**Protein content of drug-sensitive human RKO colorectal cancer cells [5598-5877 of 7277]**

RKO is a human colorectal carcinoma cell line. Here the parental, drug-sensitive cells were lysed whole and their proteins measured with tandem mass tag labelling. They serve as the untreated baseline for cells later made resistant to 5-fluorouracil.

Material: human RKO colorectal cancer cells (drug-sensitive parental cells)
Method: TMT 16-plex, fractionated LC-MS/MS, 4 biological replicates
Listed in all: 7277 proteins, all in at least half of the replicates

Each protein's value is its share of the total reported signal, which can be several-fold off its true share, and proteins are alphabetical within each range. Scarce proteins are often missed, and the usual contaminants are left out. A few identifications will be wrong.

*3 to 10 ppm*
gene	protein id	protein name
ACTA1	P68133	Actin, alpha skeletal muscle
AGA	P20933	N(4)-(beta-N-acetylglucosaminyl)-L-asparaginase
AKAP10	O43572	A-kinase anchor protein 10, mitochondrial
ALKBH5	Q6P6C2	RNA demethylase ALKBH5
AMD1	P17707	S-adenosylmethionine decarboxylase proenzyme
ANAPC10	Q9UM13	Anaphase-promoting complex subunit 10
ANGEL2	Q5VTE6	Protein angel homolog 2
ANKRD11	Q6UB99	Ankyrin repeat domain-containing protein 11
ANKRD40	Q6AI12	Ankyrin repeat domain-containing protein 40
ANKRD44	Q8N8A2	Serine/threonine-protein phosphatase 6 regulatory ankyrin repeat subunit B
APAF1	O14727	Apoptotic protease-activating factor 1
ARHGAP27	Q6ZUM4	Rho GTPase-activating protein 27
ATP11B	Q9Y2G3	Phospholipid-transporting ATPase IF
ATP7A	Q04656	Copper-transporting ATPase 1
ATP9B	O43861	Probable phospholipid-transporting ATPase IIB
AUP1	Q9Y679	Lipid droplet-regulating VLDL assembly factor AUP1
AVEN	Q9NQS1	Cell death regulator Aven
B3GAT3	O94766	Galactosylgalactosylxylosylprotein 3-beta-glucuronosyltransferase 3
B3GNT2	Q9NY97	N-acetyllactosaminide beta-1,3-N-acetylglucosaminyltransferase 2
B4GAT1	O43505	Beta-1,4-glucuronyltransferase 1
BAG4	O95429	BAG family molecular chaperone regulator 4
BAHD1	Q8TBE0	Bromo adjacent homology domain-containing 1 protein
BANP	Q8N9N5	Protein BANP
BEND3	Q5T5X7	BEN domain-containing protein 3
BRD9	Q9H8M2	Bromodomain-containing protein 9
C2CD4C	Q8TF44	C2 calcium-dependent domain-containing protein 4C
C9orf85	Q96MD7	Uncharacterized protein C9orf85
CAVIN3	Q969G5	Caveolae-associated protein 3
CCDC117	Q8IWD4	Coiled-coil domain-containing protein 117
CCDC134	Q9H6E4	Coiled-coil domain-containing protein 134
CCDC61	Q9Y6R9	Centrosomal protein CCDC61
CCDC85C	A6NKD9	Coiled-coil domain-containing protein 85C
CD320	Q9NPF0	CD320 antigen
CD40	P25942	Tumor necrosis factor receptor superfamily member 5
CDC26	Q8NHZ8	Anaphase-promoting complex subunit CDC26
CDC42EP1	Q00587	Cdc42 effector protein 1
CENPC	Q03188	Centromere protein C
CEP78	Q5JTW2	Centrosomal protein of 78 kDa
CETN2	P41208	Centrin-2
CHURC1	Q8WUH1	Protein Churchill
CLDND1	Q9NY35	Claudin domain-containing protein 1
CLK2	P49760	Dual specificity protein kinase CLK2
CLK3	P49761	Dual specificity protein kinase CLK3
CMPK2	Q5EBM0	UMP-CMP kinase 2, mitochondrial
COL4A1	P02462	Collagen alpha-1(IV) chain
COQ9	O75208	Ubiquinone biosynthesis protein COQ9, mitochondrial
COX11	Q9Y6N1	Cytochrome c oxidase assembly protein COX11, mitochondrial
CPEB2	Q7Z5Q1	Cytoplasmic polyadenylation element-binding protein 2
CPLX1	O14810	Complexin-1
CROT	Q9UKG9	Peroxisomal carnitine O-octanoyltransferase
CYTH1	Q15438	Cytohesin-1
DAB2IP	Q5VWQ8	Disabled homolog 2-interacting protein
DCAF12	Q5T6F0	DDB1- and CUL4-associated factor 12
DCUN1D4	Q92564	DCN1-like protein 4
DENND10	Q8TCE6	DENN domain-containing protein 10
DENND11	A4D1U4	DENN domain-containing protein 11
DGKE	P52429	Diacylglycerol kinase epsilon
DGKZ	Q13574	Diacylglycerol kinase zeta
DHDDS	Q86SQ9	Dehydrodolichyl diphosphate synthase complex subunit DHDDS
DMD	P11532	Dystrophin
DNAJC12	Q9UKB3	DnaJ homolog subfamily C member 12
DTWD1	Q8N5C7	tRNA-uridine aminocarboxypropyltransferase 1
DTWD2	Q8NBA8	tRNA-uridine aminocarboxypropyltransferase 2
DYNC2LI1	Q8TCX1	Cytoplasmic dynein 2 light intermediate chain 1
DYNLT3	P51808	Dynein light chain Tctex-type 3
EEF1A2	Q05639	Elongation factor 1-alpha 2
EEF1AKMT2	Q5JPI9	EEF1A lysine methyltransferase 2
EEF1AKMT4	P0DPD7	EEF1A lysine methyltransferase 4
EML2	O95834	Echinoderm microtubule-associated protein-like 2
ENDOD1	O94919	Endonuclease domain-containing 1 protein
ENGASE	Q8NFI3	Cytosolic endo-beta-N-acetylglucosaminidase
ENTPD6	O75354	Ectonucleoside triphosphate diphosphohydrolase 6
ENTPD7	Q9NQZ7	Ectonucleoside triphosphate diphosphohydrolase 7
ERCC6	Q03468	DNA excision repair protein ERCC-6
F11R	Q9Y624	Junctional adhesion molecule A
FAM107B	Q9H098	Protein FAM107B
FAM76B	Q5HYJ3	Protein FAM76B
FARP1	Q9Y4F1	FERM, ARHGEF and pleckstrin domain-containing protein 1
FAT1	Q14517	Protocadherin Fat 1
FBXL18	Q96ME1	F-box/LRR-repeat protein 18
FCHSD2	O94868	F-BAR and double SH3 domains protein 2
FERRY3	Q9NQ89	Ferry endosomal RAB5 effector complex subunit 3
FGD1	P98174	FYVE, RhoGEF and PH domain-containing protein 1
FKBP14	Q9NWM8	Peptidyl-prolyl cis-trans isomerase FKBP14
FOXJ3	Q9UPW0	Forkhead box protein J3
FPGT	O14772	Fucose-1-phosphate guanylyltransferase
FURIN	P09958	Furin
GALNT12	Q8IXK2	Polypeptide N-acetylgalactosaminyltransferase 12
GCSH	P23434	Glycine cleavage system H protein, mitochondrial
GEMIN2	O14893	Gem-associated protein 2
GGNBP2	Q9H3C7	Gametogenetin-binding protein 2
GLRX2	Q9NS18	Glutaredoxin-2, mitochondrial
GLT8D1	Q68CQ7	Glycosyltransferase 8 domain-containing protein 1
GORASP1	Q9BQQ3	Golgi reassembly-stacking protein 1
GPANK1	O95872	G patch domain and ankyrin repeat-containing protein 1
GPAT3	Q53EU6	Glycerol-3-phosphate acyltransferase 3
GRAMD4	Q6IC98	GRAM domain-containing protein 4
GSTCD	Q8NEC7	Glutathione S-transferase C-terminal domain-containing protein
GSTT1	P30711	Glutathione S-transferase theta-1
HAUS1	Q96CS2	HAUS augmin-like complex subunit 1
HEATR6	Q6AI08	HEAT repeat-containing protein 6
HELB	Q8NG08	DNA helicase B
HLA-B	P01889	HLA class I histocompatibility antigen, B alpha chain
HLA-E	P13747	HLA class I histocompatibility antigen, alpha chain E
HMGXB4	Q9UGU5	HMG domain-containing protein 4
HOMER1	Q86YM7	Homer protein homolog 1
HOXB9	P17482	Homeobox protein Hox-B9
HOXC6	P09630	Homeobox protein Hox-C6
IFT140	Q96RY7	Intraflagellar transport protein 140 homolog
IL6ST	P40189	Interleukin-6 receptor subunit beta
IMMP2L	Q96T52	Mitochondrial inner membrane protease subunit 2
INPP5K	Q9BT40	Inositol polyphosphate 5-phosphatase K
JAK1	P23458	Tyrosine-protein kinase JAK1
KCTD12	Q96CX2	BTB/POZ domain-containing protein KCTD12
KCTD17	Q8N5Z5	BTB/POZ domain-containing protein KCTD17
KCTD21	Q4G0X4	BTB/POZ domain-containing protein KCTD21
KDM2B	Q8NHM5	Lysine-specific demethylase 2B
KDM3A	Q9Y4C1	Lysine-specific demethylase 3A
KDM4B	O94953	Lysine-specific demethylase 4B
KHDC4	Q7Z7F0	KH homology domain-containing protein 4
KMT2B	Q9UMN6	Histone-lysine N-methyltransferase 2B
L3MBTL3	Q96JM7	Lethal(3)malignant brain tumor-like protein 3
LAMTOR5	O43504	Ragulator complex protein LAMTOR5
LEF1	Q9UJU2	Lymphoid enhancer-binding factor 1
LIN9	Q5TKA1	Protein lin-9 homolog
LMAN2L	Q9H0V9	VIP36-like protein
LRRC1	Q9BTT6	Leucine-rich repeat-containing protein 1
LTO1	Q8WV07	Protein LTO1 homolog
LXN	Q9BS40	Latexin
LZTS2	Q9BRK4	Leucine zipper putative tumor suppressor 2
MAFF	Q9ULX9	Transcription factor MafF
MAGI1	Q96QZ7	Membrane-associated guanylate kinase, WW and PDZ domain-containing protein 1
MAN1A1	P33908	Mannosyl-oligosaccharide 1,2-alpha-mannosidase IA
MAN2B2	Q9Y2E5	Epididymis-specific alpha-mannosidase
MBTPS1	Q14703	Membrane-bound transcription factor site-1 protease
MDP1	Q86V88	Magnesium-dependent phosphatase 1
MFSD1	Q9H3U5	Lysosomal dipeptide transporter MFSD1
MRPL16	Q9NX20	Large ribosomal subunit protein uL16m
MRPL49	Q13405	Large ribosomal subunit protein mL49
MSL1	Q68DK7	Male-specific lethal 1 homolog
MT-ND5	P03915	NADH-ubiquinone oxidoreductase chain 5
MTMR3	Q13615	Phosphatidylinositol-3,5-bisphosphate 3-phosphatase MTMR3
MYO19	Q96H55	Unconventional myosin-XIX
NAF1	Q96HR8	H/ACA ribonucleoprotein complex non-core subunit NAF1
NAT1	P18440	Arylamine N-acetyltransferase 1
NDUFA11	Q86Y39	NADH dehydrogenase [ubiquinone] 1 alpha subcomplex subunit 11
NDUFB8	O95169	NADH dehydrogenase [ubiquinone] 1 beta subcomplex subunit 8, mitochondrial
NEMP2	A6NFY4	Nuclear envelope integral membrane protein 2
NFIC	P08651	Nuclear factor 1 C-type
NFYA	P23511	Nuclear transcription factor Y subunit alpha
NFYB	P25208	Nuclear transcription factor Y subunit beta
NOL3	O60936	Nucleolar protein 3
NPDC1	Q9NQX5	Neural proliferation differentiation and control protein 1
NRAS	P01111	GTPase NRas
NUBPL	Q8TB37	Iron-sulfur cluster transfer protein NUBPL
ODF2	Q5BJF6	Outer dense fiber protein 2
ORC1	Q13415	Origin recognition complex subunit 1
ORMDL2	Q53FV1	ORM1-like protein 2
OTUD5	Q96G74	OTU domain-containing protein 5
PACS2	Q86VP3	Phosphofurin acidic cluster sorting protein 2
PARL	Q9H300	Presenilin-associated rhomboid-like protein, mitochondrial
PCCA	P05165	Propionyl-CoA carboxylase alpha chain, mitochondrial
PDIA5	Q14554	Protein disulfide-isomerase A5
PDSS1	Q5T2R2	All trans-polyprenyl-diphosphate synthase PDSS1
PEX5	P50542	Peroxisomal targeting signal 1 receptor
PFKFB4	Q16877	6-phosphofructo-2-kinase/fructose-2,6-bisphosphatase 4
PGPEP1	Q9NXJ5	Pyroglutamyl-peptidase 1
PHACTR4	Q8IZ21	Phosphatase and actin regulator 4
PHC1	P78364	Polyhomeotic-like protein 1
PIBF1	Q8WXW3	Progesterone-induced-blocking factor 1
PKP2	Q99959	Plakophilin-2
PLAAT3	P53816	Phospholipase A and acyltransferase 3
PLD3	Q8IV08	5'-3' exonuclease PLD3
PLEKHB2	Q96CS7	Pleckstrin homology domain-containing family B member 2
PLEKHM2	Q8IWE5	Pleckstrin homology domain-containing family M member 2
POLR2I	P36954	DNA-directed RNA polymerase II subunit RPB9
POLR3E	Q9NVU0	DNA-directed RNA polymerase III subunit RPC5
PRDM10	Q9NQV6	PR domain zinc finger protein 10
PRELID3B	Q9Y3B1	PRELI domain containing protein 3B
PRKAG1	P54619	5'-AMP-activated protein kinase subunit gamma-1
PRKCE	Q02156	Protein kinase C epsilon type
PRKCZ	Q05513	Protein kinase C zeta type
PRTFDC1	Q9NRG1	Phosphoribosyltransferase domain-containing protein 1
PSMG4	Q5JS54	Proteasome assembly chaperone 4
PTRHD1	Q6GMV3	Putative peptidyl-tRNA hydrolase PTRHD1
QSOX1	O00391	Sulfhydryl oxidase 1
R3HCC1	Q9Y3T6	R3H and coiled-coil domain-containing protein 1
RAB43	Q86YS6	Ras-related protein Rab-43
RABAC1	Q9UI14	Prenylated Rab acceptor protein 1
RAD51	Q06609	DNA repair protein RAD51 homolog 1
RBM4B	Q9BQ04	RNA-binding protein 4B
RCCD1	A6NED2	RCC1 domain-containing protein 1
REXO1	Q8N1G1	RNA exonuclease 1 homolog
RFXAP	O00287	Regulatory factor X-associated protein
RGPD3	A6NKT7	RanBP2-like and GRIP domain-containing protein 3
RNF7	Q9UBF6	RING-box protein 2
RNPC3	Q96LT9	RNA-binding region-containing protein 3
RP9	Q8TA86	Retinitis pigmentosa 9 protein
RPL26L1	Q9UNX3	Ribosomal protein uL24-like
RSBN1L	Q6PCB5	Lysine-specific demethylase RSBN1L
RUFY3	Q7L099	Protein RUFY3
S100A9	P06702	Protein S100-A9
SCAI	Q8N9R8	Protein SCAI
SEC61A2	Q9H9S3	Protein transport protein Sec61 subunit alpha isoform 2
SELENON	Q9NZV5	Selenoprotein N
SEMA4D	Q92854	Semaphorin-4D
SENP6	Q9GZR1	Sentrin-specific protease 6
SEPSECS	Q9HD40	O-phosphoseryl-tRNA(Sec) selenium transferase
SERGEF	Q9UGK8	Secretion-regulating guanine nucleotide exchange factor
SERINC1	Q9NRX5	Serine incorporator 1
SH3D19	Q5HYK7	SH3 domain-containing protein 19
SH3RF1	Q7Z6J0	E3 ubiquitin-protein ligase SH3RF1
SHROOM4	Q9ULL8	Protein Shroom4
SIPA1	Q96FS4	Signal-induced proliferation-associated protein 1
SLC12A6	Q9UHW9	Solute carrier family 12 member 6
SLC20A1	Q8WUM9	Sodium-dependent phosphate transporter 1
SLC25A14	O95258	Brain mitochondrial carrier protein 1
SLC25A19	Q9HC21	Mitochondrial thiamine pyrophosphate carrier
SLC25A36	Q96CQ1	Solute carrier family 25 member 36
SLC9B2	Q86UD5	Sodium/hydrogen exchanger 9B2
SNX11	Q9Y5W9	Sorting nexin-11
SNX13	Q9Y5W8	Sorting nexin-13
SNX14	Q9Y5W7	Sorting nexin-14
SNX15	Q9NRS6	Sorting nexin-15
SOX12	O15370	Transcription factor SOX-12
SP110	Q9HB58	Sp110 nuclear body protein
SRBD1	Q8N5C6	S1 RNA-binding domain-containing protein 1
SS18L1	O75177	Calcium-responsive transactivator
SSH1	Q8WYL5	Protein phosphatase Slingshot homolog 1
STEAP3	Q658P3	Metalloreductase STEAP3
STIM2	Q9P246	Stromal interaction molecule 2
SUMO3	P55854	Small ubiquitin-related modifier 3
SUPT20H	Q8NEM7	Transcription factor SPT20 homolog
TAF11	Q15544	Transcription initiation factor TFIID subunit 11
TAF1C	Q15572	TATA box-binding protein-associated factor RNA polymerase I subunit C
TBC1D5	Q92609	TBC1 domain family member 5
TCEAL3	Q969E4	Transcription elongation factor A protein-like 3
TCF3	P15923	Transcription factor E2-alpha
THAP4	Q8WY91	Peroxynitrite isomerase THAP4
THG1L	Q9NWX6	Probable tRNA(His) guanylyltransferase
TIGD5	Q53EQ6	Tigger transposable element-derived protein 5
TMEM63A	O94886	Mechanosensitive cation channel TMEM63A
TMEM9B	Q9NQ34	Transmembrane protein 9B
TMUB2	Q71RG4	Transmembrane and ubiquitin-like domain-containing protein 2
TNKS	O95271	Poly [ADP-ribose] polymerase tankyrase-1
TNRC18	O15417	Trinucleotide repeat-containing gene 18 protein
TRAM2	Q15035	Translocating chain-associated membrane protein 2
TRAPPC14	Q8WVR3	Trafficking protein particle complex subunit 14
TRIM2	Q9C040	Tripartite motif-containing protein 2
TRIM24	O15164	Transcription intermediary factor 1-alpha
TRIM36	Q9NQ86	E3 ubiquitin-protein ligase TRIM36
TRIM38	O00635	E3 ubiquitin-protein ligase TRIM38
TRIM47	Q96LD4	E3 ubiquitin-protein ligase TRIM47
TTC17	Q96AE7	Tetratricopeptide repeat protein 17
TTYH2	Q9BSA4	Protein tweety homolog 2
UBE2G2	P60604	Ubiquitin-conjugating enzyme E2 G2
UBR3	Q6ZT12	E3 ubiquitin-protein ligase UBR3
ULK3	Q6PHR2	Serine/threonine-protein kinase ULK3
USP13	Q92995	Ubiquitin carboxyl-terminal hydrolase 13
USP6NL	Q92738	USP6 N-terminal-like protein
UVRAG	Q9P2Y5	UV radiation resistance-associated gene protein
VRK2	Q86Y07	Serine/threonine-protein kinase VRK2
WASHC2C	Q9Y4E1	WASH complex subunit 2C
WDR47	O94967	WD repeat-containing protein 47
WFS1	O76024	Wolframin
WWC1	Q8IX03	Protein KIBRA
YAF2	Q8IY57	YY1-associated factor 2
YEATS2	Q9ULM3	YEATS domain-containing protein 2
ZC3H10	Q96K80	Zinc finger CCCH domain-containing protein 10
ZFAND5	O76080	AN1-type zinc finger protein 5
ZFP62	Q8NB50	Zinc finger protein 62 homolog
ZFYVE21	Q9BQ24	Zinc finger FYVE domain-containing protein 21
ZNF12	P17014	Zinc finger protein 12
ZNF317	Q96PQ6	Zinc finger protein 317
ZNF417	Q8TAU3	Zinc finger protein 417
ZNF511	Q8NB15	Zinc finger protein 511
ZNF574	Q6ZN55	Zinc finger protein 574
ZNF652	Q9Y2D9	Zinc finger protein 652
ZNG1A	Q9BRT8	Zinc-regulated GTPase metalloprotein activator 1A
ZNHIT1	O43257	Zinc finger HIT domain-containing protein 1